== Fras1 (Fraser extracellular matrix complex subunit 1) in Rattus norvegicus ==

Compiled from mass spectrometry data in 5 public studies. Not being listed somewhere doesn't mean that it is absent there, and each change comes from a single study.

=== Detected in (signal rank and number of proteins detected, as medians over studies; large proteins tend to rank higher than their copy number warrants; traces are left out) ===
R28 cells	rank 2100 of 4200 (1 study)
neurointermediate lobe of pituitary	rank 3100 of 7400 (2 studies, 2500 to 3700)
primitive heart tube	rank 4200 of 7100 (1 study)

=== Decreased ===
lung tissue of rats | 6 h after oleic acid vs before treatment | 1.8x (n=3)